Title: Trypanosoma cruzi Oxidoreductase, putative (Tc00.1047053510141.10)

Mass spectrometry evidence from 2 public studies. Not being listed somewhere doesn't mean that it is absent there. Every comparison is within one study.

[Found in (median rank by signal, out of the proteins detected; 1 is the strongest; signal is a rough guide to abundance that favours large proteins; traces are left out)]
- amastigotes  rank 940 of 4700 (1 study)
- epimastigotes  rank 2300 of 7500 (1 study)
- trypomastigotes  rank 1600 of 3400 (1 study)
- cultured cells (Trypanosoma cruzi with Rattus norvegicus)  rank 2200 of 3100 (1 study)